# Rattus norvegicus Traf3, TNF receptor-associated factor

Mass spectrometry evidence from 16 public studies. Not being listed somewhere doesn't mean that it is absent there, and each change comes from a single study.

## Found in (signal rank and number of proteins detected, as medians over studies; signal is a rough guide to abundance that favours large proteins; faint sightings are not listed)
medial amygdala	no. 990 of 4500 (1 study)
frontal cortex	no. 2200 of 6700 (1 study)
medial prefrontal cortex	no. 2000 of 4500 (1 study)
neurointermediate lobe of pituitary	no. 2700 of 7400 (2 studies, 2600 to 2800)
hippocampus	no. 2700 of 5200 (6 studies, 2100 to 3400)
brain	no. 3300 of 6100 (2 studies, 2400 to 4200)
INS-1E cells	no. 4300 of 10000 (1 study)
cerebellar white matter	no. 3100 of 4900 (1 study)
NR8383 cells	no. 3600 of 6000 (1 study)

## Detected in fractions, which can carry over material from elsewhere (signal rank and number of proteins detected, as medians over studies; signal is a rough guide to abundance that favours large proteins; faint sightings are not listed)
frontal cortex, synaptosomes	no. 1700 of 6700 (1 study)
INS-1E cells, nucleus	no. 2300 of 9300 (1 study)

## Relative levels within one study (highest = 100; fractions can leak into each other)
fractions of INS-1E cells: nucleus 100, cytoplasm 51, whole 30, membranes 15

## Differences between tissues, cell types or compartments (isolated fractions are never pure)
synaptic vesicle fraction vs synaptosome fraction, in Rattus norvegicus brain: 2.6x higher (n=3)
membrane fraction vs total lysate, in Rattus norvegicus INS-1E cells: 2.4x lower (n=3)
nucleus vs total lysate, in Rattus norvegicus INS-1E cells: 2.9x higher (n=3)